# Mus musculus Tripartite motif-containing protein 2 (Trim2) [Q9ESN6]

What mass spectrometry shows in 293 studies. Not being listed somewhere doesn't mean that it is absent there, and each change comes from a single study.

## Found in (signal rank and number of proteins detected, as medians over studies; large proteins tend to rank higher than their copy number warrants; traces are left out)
• midbrain; #370 of 5100 (1 study)
• cortical neurons (Mus musculus with West Nile virus); #400 of 4800 (1 study)
• cultured hippocampal neurons; #420 of 4400 (1 study)
• thalamus; #660 of 8800 (1 study)
• cortical cultures; #490 of 4200 (1 study)
• cortical cultures (Mus musculus with Human alphaherpesvirus 1); #540 of 4100 (1 study)
• peripheral nerve; #460 of 2900 (1 study)
• cortical neurons; #680 of 4900 (9 studies, middle half 410 to 1000)
• corpus callosum; #730 of 5100 (2 studies, 660 to 800)
• mixed forebrain culture; #600 of 3300 (1 study)
• forebrain; #760 of 4700 (2 studies, 630 to 900)
• hippocampus; #730 of 4200 (45 studies, middle half 550 to 920)
• frontal cortex; #830 of 5400 (2 studies, 750 to 910)
• cortico-hippocampal neurons; #700 of 3800 (1 study)
• cerebral cortex; #780 of 4500 (15 studies, middle half 520 to 970)
• prefrontal cortex; #870 of 5600 (4 studies, 560 to 1400)
• brain; #780 of 4400 (46 studies, middle half 620 to 1100)
• olfactory bulb; #720 of 3600 (3 studies, 600 to 900)
• dorsal root ganglion; #1100 of 7900 (3 studies, 840 to 1300)
• hippocampal neurons; #1000 of 7300 (2 studies, 890 to 1200)
• embryonic cerebral cortex; #970 of 6200 (2 studies, 960 to 980)
• striatum; #870 of 4700 (11 studies, middle half 760 to 910)
• hypothalamus; #800 of 3900 (9 studies, middle half 440 to 820)
• ventral tegmental area; #750 of 3200 (1 study)
• hippocampal CA pyramidal cell layer; #840 of 3800 (1 study)
• primary neurons; #1400 of 9200 (1 study)
• brainstem; #1000 of 5000 (2 studies, 820 to 1200)
• inhibitory forebrain neurons; #910 of 3800 (1 study)
• forebrain excitatory neurons; #1000 of 4700 (1 study)
• cortex; #920 of 3400 (4 studies, 720 to 1900)
• dentate gyrus granule cell layer; #1000 of 3700 (1 study)
• cerebellum; #1000 of 3600 (11 studies, middle half 900 to 1300)
• spinal cord; #960 of 3300 (5 studies, 690 to 1400)
• embryo head; #1500 of 7400 (1 study)
• Purkinje cells; #900 of 2600 (1 study)
• dentate gyrus; #1100 of 3800 (2 studies, 920 to 1300)
• femur; #1400 of 6200 (1 study)
• neural retina; #1400 of 6200 (2 studies, 1300 to 1600)
• medial prefrontal cortex; #950 of 2400 (1 study)
• colon epithelial cells; #1800 of 7300 (2 studies, 1700 to 1900)
• nucleus accumbens; #930 of 1900 (3 studies, 910 to 960)
• motor cortex; #1000 of 2100 (1 study)
• hippocampal slice culture; #940 of 1800 (1 study)
• retina; #1400 of 3800 (14 studies, middle half 1100 to 1700)
• neocortex; #1700 of 5100 (1 study)
• medial forebrain bundle; #890 of 1500 (1 study)
• ventral mesencephalon; #920 of 1500 (1 study)
• large intestine; #2000 of 7300 (1 study)
• caudate putamen; #920 of 1500 (1 study)
• cortical projection neurons; #950 of 1400 (1 study)
• colon epithelium (Mus musculus with Citrobacter rodentium); #2100 of 6300 (1 study)
• sciatic nerve; #1900 of 5500 (6 studies, 360 to 2300)
• astrocytes; #2300 of 6800 (2 studies, 830 to 3700)
• lens fiber cells; #1500 of 2400 (1 study)
• podocytes; #2700 of 7400 (1 study)
• cecum; #2200 of 4200 (1 study)
• proximal colon; #2600 of 5900 (1 study)
• small intestine; #2600 of 6000 (2 studies, 2200 to 3100)
• distal colon; #2900 of 6000 (1 study)
• spinal cord stem cell cultures; #2700 of 4900 (1 study)
• retinal progenitor cells; #2700 of 4700 (1 study)
• cortical GFP-negative cells; #2700 of 4700 (1 study)
• intestinal organoids; #2900 of 5300 (2 studies, 2800 to 2900)
• neural progenitor cells; #2700 of 4600 (2 studies, 990 to 4400)
• jejunum; #3500 of 7600 (2 studies, 3400 to 3600)
• colon; #3500 of 7500 (5 studies, 2000 to 4400)
• ileum; #3200 of 6100 (1 study)
• neuroblastoma tumor; #3800 of 8200 (2 studies, 3700 to 4000)
• liver; #3500 of 6900 (12 studies, middle half 2500 to 4200)
• circle of Willis; #2700 of 4000 (1 study)
• small intestine epithelium; #3000 of 4900 (1 study)
• kidney; #3500 of 6600 (11 studies, middle half 3000 to 3900)
• intestine; #3900 of 7600 (3 studies, 1300 to 4300)
• paw skin; #3800 of 6900 (2 studies, 3300 to 4200)
• microglia; #3500 of 6000 (6 studies, 2700 to 5200)
• glomerulus; #3900 of 7200 (2 studies, 2700 to 5100)
• tenocytes; #3600 of 6200 (1 study)
• MIN6 cells; #4200 of 8300 (1 study)
• cortical astrocytes; #3800 of 6500 (1 study)
• posterior presomitic mesoderm; #4100 of 7400 (1 study)
• brain endothelial cells; #4200 of 7200 (1 study)
• iKras PDAC cells; #3600 of 5100 (1 study)
• intestinal epithelial cells; #4300 of 7300 (1 study)
• embryonic stem cells; #3900 of 5600 (6 studies, 3000 to 5000)
• B16 cells; #3900 of 5600 (1 study)
• kidney tubules; #4200 of 6600 (1 study)
• stomach; #4700 of 7700 (3 studies, 2600 to 5000)
• somites; #4600 of 7500 (1 study)
• spleen; #4700 of 7800 (2 studies, 3900 to 5500)
• anterior presomitic mesoderm; #4700 of 7500 (1 study)
• NSC-34 cells; #4300 of 6300 (1 study)
• embryonic fibroblasts; #5200 of 8800 (3 studies, 4700 to 6100)
• lung fibroblasts; #4800 of 7100 (1 study)
• lung; #5200 of 8400 (5 studies, 1300 to 6700)
• pancreatic islets; #5200 of 8500 (2 studies, 4900 to 5600)
• thoracic aorta; #5100 of 7900 (1 study)
• hippocampal graft (Homo sapiens with Mus musculus); #5100 of 7600 (1 study)
• pancreas; #5400 of 7900 (1 study)
• hepatoma cells; #5600 of 8600 (1 study)
• glomeruli; #6000 of 9700 (1 study)

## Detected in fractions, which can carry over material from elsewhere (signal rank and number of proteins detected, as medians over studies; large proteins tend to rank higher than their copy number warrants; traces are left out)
• cortical neuron neurites, neurites; #480 of 4500 (1 study)
• hippocampus, cytosol; #800 of 7800 (1 study)
• brain, synaptoneurosomes; #630 of 4300 (1 study)
• brain and spinal cord, myelin; #650 of 4400 (1 study)
• cerebral cortex, cytosol; #940 of 8200 (1 study)
• cerebral cortex, synaptoneurosomes; #1000 of 8600 (1 study)
• cortical cultures, culture medium (Mus musculus with Human alphaherpesvirus 1); #580 of 2600 (1 study)
• striatum, synaptosomes; #1100 of 7800 (1 study)
• frontal cortex, synaptosomes; #710 of 3100 (1 study)
• brain, membranes; #870 of 4300 (2 studies, 710 to 1000)
• spinal cord, insoluble fraction; #830 of 3800 (1 study)
• hippocampus, FACS-sorted mossy fiber synaptosomes; #690 of 2400 (1 study)
• cortical cultures, culture medium; #710 of 2500 (1 study)
• cortical neuron soma, soma; #1100 of 5800 (1 study)
• cerebellum, synaptic membranes; #780 of 3000 (1 study)
• hippocampus, synaptosomes; #1300 of 6400 (2 studies, 1100 to 1500)
• synaptosomes; #870 of 3000 (1 study)
• cerebral cortex, synaptosomes; #1300 of 6400 (2 studies, 1200 to 1400)
• inferior colliculus, synaptosome-enriched P2 fraction; #1400 of 4700 (1 study)

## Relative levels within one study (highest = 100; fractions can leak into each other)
• brain 100, kidney 16, liver 11
• microglia 100, BV-2 cells 2
• brain 100, liver 36, kidney 31
• brain 100, large intestine 32, spleen 28, small intestine 26, down to gonadal adipose tissue 9
• dorsal spinal cord 100, dorsal root ganglion 66, sciatic nerve 35, paw skin 16
• fractions of neural stem cells: cytosol 100, whole 66, nucleus 30

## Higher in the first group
• Fa2h knockout vs wild type, at 13 months of age [myelin purified from brains of mice]: 1.5x (n=3)
• 120 h vs 0 h [mouse embryonic stem cell-derived gastruloids]: quantified only in 120 h (n=3)
• differentiated enterocyte-like state (Wnt inhibition with IWP-2) vs crypt-like state (Wnt stimulation with CHIR99021) [mini-gut organoids grown from mouse Lgr5+ intestinal stem cells in Matrigel]: 2.8x (n=3)
• differentiated (Wnt inhibition, IWP-2) vs crypt-like (Wnt stimulation, CHIR99021) [mini-gut organoids grown in Matrigel from mouse Lgr5+ intestinal stem cells]: 2.8x (n=3)
• hepatocyte Atg7 knockout with p62 S351A vs control [cytoplasmic fraction of livers from 3-month-old C57BL/6 mice]: 2.9x
• Ndufs4 knockout vs non-targeting control [allograft tumors of mouse melanoma cells grown in C57BL/6 mice]: 1.4x (n=4)
• E15.5 vs E14 [neocortex lysate of CD-1 mice]: 1.8x (n=3)
• E17 vs E15.5 [polysome fraction from neocortex of CD-1 mice]: 3.2x (n=3)

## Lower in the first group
• wild-type C. rodentium-attached cells (6 dpi) vs uninfected [EpCAM+ colonic epithelial cells sorted from distal colon of C57BL/6 mice]: 2.5x (n=3)
• CRM12 C. rodentium-attached cells (6 dpi) vs uninfected [EpCAM+ colonic epithelial cells sorted from distal colon of C57BL/6 mice]: 2.2x (n=3)
• CYLD-deficient vs wild-type, day 4 of reprogramming [mouse embryonic fibroblasts and early iPSC colonies during reprogramming with Yamanaka factors]: 2x (n=3)
• 2i + LIF medium vs serum + LIF medium [46C mouse embryonic stem cells]: 1.8x (n=2)
• Lrrc58 siRNA B vs scramble siRNA [primary hepatocytes isolated from mouse liver, cultured]: 1.4x (n=5)
• wild-type Citrobacter rodentium infection vs uninfected [intestinal epithelial cells isolated from the colon of mice]: 1.5x (n=2)

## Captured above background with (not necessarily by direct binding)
• anti-gephyrin DARPin-hFc 27G2 pull-down vs control DARPin E3_5-hFc pull-down [pull-downs with anti-gephyrin or control binders from cortex and hippocampus lysates of adult C57BL/6J mice]: quantified only in DARPin 27G2 (n=3, technical repeats)

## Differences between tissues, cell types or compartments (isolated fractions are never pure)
• brain capillary fraction vs whole brain lysate [Mus musculus]: 3.3x lower (n=4)
• isolated brain endothelial cells vs full brain tissue [Mus musculus]: 36x lower (n=4)
• cerebellum vs hippocampus, males [Mus musculus synaptic membranes]: 1.5x higher (n=4)
• GFP-positive interneurons vs GFP-negative cells, both from sham mice [Mus musculus]: 2.8x higher (n=6)
• GFP-positive interneurons vs GFP-negative cells, both sham [Mus musculus]: 1.9x higher (n=6)
• distal vs proximal colon epithelium [Mus musculus]: 1.9x lower (n=4)
• dorsal spinal cord vs dorsal root ganglia [Mus musculus]: 1.5x higher (n=6)
• kidney vs brain [Mus musculus]: 6.2x lower (n=2)
• kidney vs brain [Mus musculus]: 3.2x lower (n=2)
• kidney vs liver, ZT7 [Mus musculus nuclear extract]: 1.5x higher (n=3)
• kidney vs liver, ZT10 [Mus musculus nuclear extract]: 2.1x higher (n=3)
• liver vs brain [Mus musculus]: 9.2x lower (n=2)
• liver vs brain [Mus musculus]: 2.8x lower (n=2)
• nucleus vs whole cell input [mouse neural stem cells]: 2.1x lower (n=4)
• nucleus vs cytosol [mouse neural stem cells]: 3.2x lower (n=4)

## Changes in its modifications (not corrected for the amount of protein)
• S375 phosphorylation (Q9ESN6): P301S (PS19) tauopathy model vs wild type [brain (anterior left hemisphere) of mice]: 1.8x lower (n=4)
• S424 phosphorylation (Q9ESN6): 24 h of epiblast-like cell induction vs untreated [mouse embryonic stem cells (E14TG2a) differentiated towards epiblast-like cells]: 5.9x higher (n=4)
• S424 phosphorylation (Q9ESN6): 72 h of epiblast-like cell induction vs untreated [mouse embryonic stem cells (E14TG2a) differentiated towards epiblast-like cells]: 9.1x higher (n=4)
• S428 phosphorylation (Q9ESN6): insulin (100 nM, 10 min) vs no insulin, in control cells [mouse 3T3-L1 adipocytes differentiated in culture]: quantified only in control insulin (n=6)
• S428 phosphorylation (Q9ESN6): TrkC D240A;D242A knock-in vs wild type [cortex of 4-6 week-old mice]: 1.6x lower (n=4)
• S428 phosphorylation (Q9ESN6): p38a deletion (4-hydroxytamoxifen) vs ethanol vehicle [mouse mammary tumour cells with a conditional p38a (Mapk14) allele, SILAC-labelled cultures, phosphopeptide-enriched]: 1.6x higher (n=7)
• S440 phosphorylation (Q9ESN6): TrkC D240A;D242A knock-in vs wild type [cortex of 4-6 week-old mice]: 1.3x lower (n=4)
• S443 phosphorylation (Q9ESN6): pilocarpine-induced status epilepticus vs mock treatment, both 24 h after, diazepam given to both [hippocampus of adult male C57BL/6N mice]: 1.3x lower (n=4)
• T431 phosphorylation (Q9ESN6): pilocarpine-induced status epilepticus vs mock treatment, both 24 h after, diazepam given to both [hippocampus of adult male C57BL/6N mice]: 1.4x lower (n=4)